== Homo sapiens CRLF3 – Cytokine receptor-like factor 3 (entries 1 to 235 of 470) ==

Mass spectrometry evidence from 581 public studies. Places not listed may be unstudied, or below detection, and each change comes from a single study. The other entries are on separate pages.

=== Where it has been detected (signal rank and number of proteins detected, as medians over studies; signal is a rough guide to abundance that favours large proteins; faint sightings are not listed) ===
- femoral artery; no. 310 of 3600 (1 study)
- conventional CD4+ T cells; no. 350 of 3000 (1 study)
- naive T cells; no. 480 of 5400 (1 study)
- CD3+ T cells; no. 470 of 3100 (1 study)
- reticulocytes; no. 300 of 1200 (1 study)
- regulatory T cells; no. 520 of 3100 (1 study)
- red blood cells; no. 290 of 760 (5 studies, 260 to 330)
- platelets; no. 610 of 3300 (6 studies, 500 to 1100)
- neutrophils; no. 600 of 3100 (4 studies, 560 to 780)
- thymus; no. 600 of 3100 (1 study)
- memory T cells; no. 830 of 5500 (1 study)
- peripheral blood mononuclear cells; no. 900 of 5900 (5 studies, 740 to 1600)
- induced regulatory T cells; no. 700 of 3500 (1 study)
- soleus muscle; no. 920 of 5800 (1 study)
- blood platelets; no. 640 of 2600 (4 studies, 620 to 1600)
- umbilical cord blood; no. 640 of 2200 (1 study)
- blood neutrophils; no. 870 of 3800 (9 studies, middle half 830 to 1200)
- CD4+CCR6+ T cells; no. 1100 of 5000 (1 study)
- chronic lymphocytic leukemia cells; no. 980 of 3800 (3 studies, 810 to 1300)
- bone marrow reticulocytes; no. 680 of 1700 (1 study)
- low-density neutrophils; no. 950 of 3200 (1 study)
- activated CD4+ T cells; no. 980 of 3400 (1 study)
- CD8+ T cells; no. 820 of 2400 (2 studies, 650 to 980)
- blood; no. 520 of 950 (3 studies, 370 to 890)
- bone marrow; no. 1100 of 3800 (2 studies, 1000 to 1300)
- naive B cells; no. 1100 of 3300 (2 studies, 1000 to 1100)
- CD4+ T cells; no. 1300 of 5200 (4 studies, 520 to 3500)
- SK-MEL-28 cells; no. 2000 of 11000 (1 study)
- HMy2.C1R cells; no. 1700 of 7700 (1 study)
- Caco-2 cells; no. 1600 of 6800 (3 studies, 1400 to 3600)
- lymphoma cell lines; no. 1900 of 9100 (1 study)
- leukemic stem/progenitor cells; no. 1700 of 7800 (1 study)
- CD8+ T cell clones; no. 1100 of 2800 (1 study)
- mobilized peripheral blood CD34+ cells; no. 1900 of 8300 (1 study)
- KBM-7 cells; no. 1800 of 7500 (1 study)
- NALM-6 cells; no. 1900 of 8100 (1 study)
- RC-K8 cells; no. 1800 of 7800 (1 study)
- VCaP cells; no. 1800 of 7100 (1 study)
- lymphoblastoid cells; no. 1300 of 3600 (2 studies, 1200 to 1300)
- HEK293T cells (Homo sapiens with Severe acute respiratory syndrome coronavirus 2); no. 1500 of 5200 (1 study)
- T cells; no. 1300 of 3900 (6 studies, 830 to 1700)
- vertebra; no. 1600 of 5700 (1 study)
- spleen; no. 1200 of 3200 (1 study)
- AML blasts; no. 1600 of 5800 (2 studies, 1600 to 1700)
- CD34+ hematopoietic stem/progenitor cells; no. 1800 of 7000 (1 study)
- thrombus; no. 920 of 1800 (2 studies, 580 to 1300)
- Jurkat cells; no. 1800 of 6300 (16 studies, middle half 1500 to 2500)
- bone marrow plasma cells; no. 1700 of 5900 (1 study)
- circulating osteoprogenitor cells; no. 1200 of 2900 (1 study)
- tonsil; no. 1400 of 3600 (2 studies, 1400 to 1500)
- CD8+ CAR-T cells; no. 1900 of 6400 (1 study)
- OCI-Ly1 cells; no. 2100 of 7900 (1 study)
- CD4+ CAR-T cells; no. 1700 of 5100 (1 study)
- monocytes; no. 1300 of 2900 (4 studies, 1000 to 1500)
- epithelial cells; no. 1300 of 2900 (1 study)
- synovial membrane; no. 2100 of 7000 (1 study)
- 143B cells; no. 1700 of 4500 (1 study)
- LP-1 cells; no. 2300 of 8100 (1 study)
- iPSC-derived microglia; no. 2000 of 6500 (3 studies, 1600 to 2800)
- gingival crevicular fluid (Homo sapiens with microbial community); no. 1300 of 2500 (1 study)
- mature monocyte-derived dendritic cells (Homo sapiens with human herpesvirus 2); no. 1600 of 3800 (1 study)
- monocytes (Homo sapiens with Zika virus); no. 1400 of 2800 (1 study)
- LGG275 astrocytoma cells; no. 1900 of 5300 (1 study)
- HLE-B3 cells; no. 1800 of 4600 (1 study)
- SCaBER cells; no. 2000 of 5400 (1 study)
- Ramos cells; no. 2100 of 5500 (4 studies, 1400 to 2400)
- peripheral blood leukemia cells; no. 2100 of 5600 (3 studies, 1800 to 2400)
- colon cancer cells; no. 2200 of 6100 (1 study)
- JJN-3 cells; no. 2600 of 8400 (1 study)
- HUVEC-CS cells; no. 2200 of 5900 (1 study)
- ovarian tumor; no. 2700 of 8900 (1 study)
- NCI-H1975 cells; no. 2600 of 7900 (1 study)
- skull; no. 2100 of 5100 (1 study)
- A549 cells (Homo sapiens with Influenza A virus); no. 2700 of 8800 (2 studies, 1500 to 4000)
- NB4 cells; no. 2100 of 4900 (2 studies, 1300 to 2800)
- KG-1 cells; no. 2300 of 6000 (1 study)
- SeAx cells; no. 1700 of 3500 (1 study)
- monocyte-derived mature dendritic cells (Homo sapiens with Human alphaherpesvirus 2); no. 1900 of 3900 (1 study)
- pancreatic cancer cells; no. 2500 of 7000 (2 studies, 340 to 4700)
- B cells; no. 1600 of 2900 (3 studies, 1000 to 1700)
- SK-MEL-147 cells; no. 2700 of 8000 (1 study)
- acute myeloid leukemia cells; no. 2000 of 4300 (1 study)
- CD34+ bone marrow cells; no. 1900 of 4100 (1 study)
- monocyte-derived macrophages; no. 2300 of 5700 (5 studies, 1900 to 3200)
- H1299 cells; no. 2600 of 7300 (3 studies, 2500 to 5300)
- organotypic epidermis; no. 2500 of 6700 (1 study)
- mature monocyte-derived dendritic cells; no. 1900 of 3800 (1 study)
- iPSC-derived cardiomyocytes; no. 2400 of 6200 (3 studies, 2400 to 5400)
- RS4;11 cells; no. 2300 of 5800 (1 study)
- K562 cells; no. 2400 of 6200 (19 studies, middle half 2000 to 2800)
- KG-1a cells; no. 2400 of 6000 (1 study)
- intermediate monocytes; no. 2000 of 4100 (1 study)
- JeKo-1 cells; no. 2300 of 5500 (1 study)
- peripheral blood AML blasts; no. 2300 of 5500 (1 study)
- urothelial cells (Homo sapiens with BK polyomavirus); no. 2700 of 7500 (1 study)
- AML cells; no. 2500 of 6000 (3 studies, 1600 to 3700)
- urothelial cells; no. 2800 of 7500 (1 study)
- Kasumi-1 cells; no. 2300 of 5000 (2 studies, 1800 to 2700)
- HaCaT cells (Homo sapiens with Human alphaherpesvirus 1); no. 2500 of 5800 (1 study)
- MOLT-4 cells; no. 2400 of 5600 (2 studies, 1900 to 2900)
- monocyte-derived mature dendritic cells; no. 2000 of 3900 (1 study)
- pelvis; no. 2400 of 5400 (1 study)
- K029A cells; no. 2700 of 6600 (1 study)
- lung; no. 2800 of 7300 (4 studies, 1900 to 3500)
- patient-derived tumoroids; no. 2700 of 6600 (1 study)
- kidney; no. 1800 of 2900 (1 study)
- SK-MEL-2 cells; no. 3000 of 8000 (1 study)
- PSN1 cells; no. 3200 of 8900 (1 study)
- HEL cells; no. 2500 of 5500 (1 study)
- RPMI-8226 cells; no. 2700 of 6200 (2 studies, 2300 to 3000)
- T47D cells; no. 2800 of 6900 (1 study)
- BeWo b30 cells; no. 2200 of 4000 (1 study)
- macrophages; no. 2100 of 3900 (1 study)
- NCI-H2030 cells; no. 2800 of 6500 (2 studies, 2600 to 2900)
- trophectoderm-like cells; no. 3200 of 8600 (1 study)
- T-REx-293 cells; no. 2900 of 7100 (2 studies, 2400 to 3400)
- H460 cells; no. 2800 of 6500 (1 study)
- RKO cells; no. 2800 of 6500 (6 studies, 1500 to 3600)
- lung tumor; no. 2800 of 6600 (3 studies, 2100 to 4300)
- SK-BR-3 cells; no. 2000 of 3200 (1 study)
- A375R cells; no. 2600 of 5600 (1 study)
- HCT116 cells; no. 2700 of 5900 (24 studies, middle half 2100 to 2900)
- sputum; no. 1800 of 2600 (1 study)
- SD-1 cells; no. 2600 of 5700 (1 study)
- imBMEP-A cells; no. 2100 of 3500 (1 study)
- iPSC-derived macrophages; no. 3400 of 9100 (1 study)
- monocyte-derived mature dendritic cells (Homo sapiens with Human alphaherpesvirus 1); no. 2200 of 3900 (1 study)
- Burkitt lymphoma tumor; no. 2500 of 4900 (1 study)
- 1321N1 cells; no. 3700 of 11000 (1 study)
- dermal microvascular endothelial cells; no. 2900 of 6700 (2 studies, 2200 to 3600)
- NLF cells; no. 2100 of 3600 (1 study)
- MEG-01 cells; no. 3100 of 7300 (2 studies, 2700 to 3500)
- SEM cells; no. 3200 of 8100 (1 study)
- NBL-S cells; no. 2200 of 3900 (1 study)
- coronary artery endothelial cells; no. 2000 of 3100 (1 study)
- SW620 cells; no. 3200 of 7900 (1 study)
- HEK293T cells; no. 2900 of 6300 (25 studies, middle half 2300 to 3800)
- HEK293 cells; no. 3000 of 7100 (30 studies, middle half 2600 to 3900)
- cultured cancer cells; no. 3300 of 8300 (1 study)
- Flp-In 293 cells; no. 3200 of 7700 (1 study)
- LM2 cells; no. 3100 of 7400 (1 study)
- Expi293F cells; no. 2100 of 3400 (1 study)
- sperm; no. 2600 of 5000 (4 studies, 1500 to 3400)
- prostate tumor orthograft (Homo sapiens with Mus musculus); no. 2000 of 3000 (1 study)
- skin-derived mast cells; no. 2300 of 4100 (1 study)
- TEX cells; no. 3000 of 6800 (1 study)
- BT-549 cells; no. 3100 of 7200 (2 studies, 2800 to 3400)
- MDA-MB-231 cells; no. 2800 of 5800 (20 studies, middle half 2200 to 3100)
- BxPC-3 cells; no. 2200 of 3400 (2 studies, 2100 to 2200)
- meibomian gland carcinoma cells; no. 2300 of 3800 (1 study)
- high-grade glioma; no. 2500 of 4600 (1 study)
- peripheral blood leukocytes; no. 2400 of 4100 (1 study)
- OPM-2 cells; no. 3400 of 8100 (1 study)
- mature monocyte-derived dendritic cells (Homo sapiens with human herpesvirus 1); no. 2300 of 3800 (1 study)
- MM.1S cells; no. 2800 of 5600 (8 studies, middle half 2500 to 3200)
- NB1 cells; no. 3400 of 8300 (2 studies, 2400 to 4500)
- T2 cells; no. 2600 of 4700 (1 study)
- bronchoalveolar lavage fluid; no. 2600 of 4600 (1 study)
- KMS-34 cells; no. 2600 of 4700 (1 study)
- Ewing sarcoma xenograft tumors (Homo sapiens with Mus musculus); no. 2900 of 5600 (1 study)
- placenta barrier model; no. 3200 of 7000 (1 study)
- SKOV3-IP1 cells; no. 3100 of 6300 (1 study)
- Huh7 xenograft tumor (Homo sapiens with Mus musculus); no. 2600 of 4400 (1 study)
- stratum corneum; no. 2300 of 3500 (1 study)
- U251 cells; no. 3200 of 6600 (2 studies, 2700 to 3700)
- 293T cells (Homo sapiens with Severe acute respiratory syndrome coronavirus 2); no. 3400 of 7600 (1 study)
- mesangial cells; no. 3200 of 6800 (1 study)
- SW1990 cells; no. 3300 of 7000 (1 study)
- prostate cancer cells; no. 3800 of 9600 (1 study)
- GSC456 glioblastoma stem cells; no. 3300 of 7000 (1 study)
- LX-2 cells; no. 3300 of 7300 (2 studies, 3300 to 3400)
- 293T cells; no. 3400 of 7600 (1 study)
- skin fibroblasts; no. 3400 of 7300 (2 studies, 2900 to 3800)
- DAOY cells; no. 3000 of 5900 (2 studies, 2500 to 3600)
- skin; no. 2400 of 3700 (3 studies, 2300 to 3100)
- OE33 cells; no. 2700 of 4600 (2 studies, 1900 to 3500)
- HEL92.1.7 cells; no. 3000 of 5800 (1 study)
- KM12L4a cells; no. 3000 of 5600 (1 study)
- T-ALL cells; no. 3500 of 7500 (1 study)
- renal proximal tubular epithelial cells (Homo sapiens with BK polyomavirus); no. 3500 of 7500 (1 study)
- LOUCY cells; no. 2400 of 3600 (1 study)
- KM12SM cells; no. 3300 of 6700 (1 study)
- bronchial epithelial cells (Homo sapiens with Severe acute respiratory syndrome-related coronavirus); no. 3000 of 5400 (1 study)
- CHME3 cells; no. 2500 of 3800 (1 study)
- melanoma; no. 3500 of 7400 (2 studies, 3400 to 3500)
- AMO-1 cells; no. 2900 of 5300 (1 study)
- metastatic pancreatic ductal adenocarcinoma tumor; no. 3400 of 7000 (1 study)
- renal proximal tubular epithelial cells; no. 3500 of 7500 (1 study)
- skin organoid epidermis; no. 3400 of 7100 (1 study)
- SIG-M5 cells; no. 3100 of 5800 (1 study)
- intestinal epithelial cell monolayers; no. 3000 of 5500 (1 study)
- skull bone marrow; no. 2700 of 4300 (1 study)
- A431 cells; no. 3700 of 8000 (2 studies, 2700 to 4600)
- Panc-1 cells; no. 3300 of 6600 (5 studies, 2400 to 4000)
- mammary epithelial and breast cancer cell lines; no. 2700 of 4300 (1 study)
- QBI-293 cells; no. 3500 of 7000 (1 study)
- A549 cells (Homo sapiens with Human adenovirus C serotype 5); no. 3100 of 5600 (1 study)
- SET-2 cells; no. 3200 of 5900 (1 study)
- BLM cells; no. 3600 of 7700 (1 study)
- UM-UC-3 cells; no. 3000 of 5200 (1 study)
- CCRF-CEM cells; no. 2500 of 3600 (1 study)
- glioblastoma cells; no. 3900 of 8700 (2 studies)
- medulloblastoma; no. 3700 of 7700 (2 studies, 2500 to 4800)
- Caco-2 cells (Homo sapiens with Severe acute respiratory syndrome coronavirus 2); no. 3600 of 7400 (1 study)
- A549-ACE2 cells (Homo sapiens with Severe acute respiratory syndrome coronavirus 2); no. 3300 of 6000 (2 studies, 3200 to 3400)
- induced pluripotent stem cells; no. 3700 of 7900 (10 studies, middle half 3100 to 4500)
- EOL-1 cells; no. 3200 of 5900 (1 study)
- SH-SY5Y cells; no. 3700 of 7500 (10 studies, middle half 3200 to 4000)
- DLD-1 cells; no. 4000 of 8900 (3 studies, 3000 to 5900)
- A549-ACE2 cells (Homo sapiens with Severe acute respiratory syndrome-related coronavirus); no. 3200 of 5700 (1 study)
- U1 cells (Homo sapiens with Human immunodeficiency virus 1); no. 3400 of 6400 (1 study)
- HaCaT cells; no. 3900 of 8400 (3 studies, 2500 to 4300)
- iPSC-derived cardiomyocyte differentiation culture; no. 2800 of 4400 (1 study)
- MUTZ-3 cells; no. 2800 of 4200 (1 study)
- HEK293A cells; no. 2800 of 4400 (1 study)
- lentoid bodies; no. 4000 of 8700 (1 study)
- U2OS cells; no. 3500 of 6600 (9 studies, middle half 3200 to 3900)
- U-937 cells; no. 3400 of 6400 (3 studies, 2700 to 4100)
- A549 cells; no. 3700 of 7300 (17 studies, middle half 2800 to 4200)
- A375 cells; no. 3300 of 6000 (12 studies, middle half 2900 to 3400)
- colon; no. 3000 of 4800 (3 studies, 2100 to 3800)
- ME-1 cells; no. 3300 of 5800 (1 study)
- Huh7 cells; no. 3800 of 7900 (6 studies, 3200 to 4100)
- GAMG cells; no. 3600 of 7000 (2 studies, 3100 to 4100)
- oral squamous cell carcinoma; no. 2900 of 4600 (1 study)
- bronchial epithelial cells (Homo sapiens with Severe acute respiratory syndrome coronavirus 2); no. 3200 of 5400 (1 study)
- OCI-AML5 cells; no. 3300 of 5900 (1 study)
- HEK293 Flp-In cells; no. 4000 of 8400 (1 study)
- LS180 cells; no. 4500 of 11000 (1 study)
- breast tumor; no. 3000 of 4900 (1 study)
- SK-OV-3 cells; no. 2900 of 4400 (2 studies, 2700 to 3100)
- HMC3 cells; no. 3900 of 8100 (2 studies, 3100 to 4700)
- MIA PaCa-2 cells; no. 3800 of 7700 (2 studies, 1700 to 6000)
- NT2-D1 cells; no. 3100 of 5000 (1 study)
- ML-2 cells; no. 3300 of 5800 (1 study)